Caenorhabditis elegans mccc-2 – Probable methylcrotonoyl-CoA carboxylase beta chain, mitochondrial

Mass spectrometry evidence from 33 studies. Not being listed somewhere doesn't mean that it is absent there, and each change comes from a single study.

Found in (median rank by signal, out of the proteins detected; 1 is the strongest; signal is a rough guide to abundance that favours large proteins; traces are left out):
- intestine — #280 of 2100 (1 study)
- whole animal — #410 of 4700 (4 studies, 230 to 680)
- whole worm — #230 of 1400 (1 study)
- young adult — #440 of 3000 (4 studies, 340 to 480)
- gravid adult — #510 of 3400 (1 study)
- whole body — #600 of 4700 (9 studies, middle half 310 to 620)
- gonad — #460 of 2500 (1 study)
- whole organism — #630 of 4100 (6 studies, 370 to 880)
- L4 larva — #700 of 3800 (2 studies, 610 to 800)
- larva — #690 of 3300 (1 study)
- dauer larva — #770 of 3100 (1 study)
- adult worm — #940 of 2100 (1 study)
- embryo — #1100 of 1900 (1 study)

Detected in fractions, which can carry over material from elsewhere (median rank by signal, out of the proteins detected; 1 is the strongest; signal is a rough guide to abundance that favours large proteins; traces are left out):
- whole animal, insoluble fraction — #360 of 3900 (1 study)
- whole-animal lysate, soluble fraction — #380 of 4000 (1 study)
- whole animal, polysomes — #780 of 2900 (1 study)
- L4 larva, mitochondria — #1200 of 5900 (1 study)

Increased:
- whole adult C. elegans worms | daf-2(e1370) vs wild type, both at day 15 of adulthood | 1.7-fold (n=4)

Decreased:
- single whole adult Caenorhabditis elegans worms | adult day 10 vs adult day 5 | 1.5-fold (n=10)
- insoluble protein aggregates from Caenorhabditis elegans | day 6 vs day 0, wild type | 1.7-fold (n=3)
- whole adult C. elegans worms | day 15 vs day 1 of adulthood, wild type | 2.1-fold (n=4)

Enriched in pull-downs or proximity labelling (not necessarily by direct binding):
- antiserum co-immunoprecipitations from lysate of mixed-stage Caenorhabditis elegans worms | Hsp16.2 pull-down vs pre-immune serum control, at 20 °C | 4.3-fold (n=3)
- streptavidin pull-downs from whole-worm lysates of Caenorhabditis elegans | SUTU-7::TurboID pull-down vs rab-3 promoter TurboID control pull-down | 7.9-fold (n=3)

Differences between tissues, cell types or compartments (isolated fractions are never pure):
- Caenorhabditis elegans | gonad vs intestine, single-worm tissue | 2.3-fold lower (n=6)
- Caenorhabditis elegans | gonad vs intestine, tissue pooled from five worms | 2.8-fold lower (n=4)
- Caenorhabditis elegans | gonad vs intestine | 2.4-fold lower (n=3)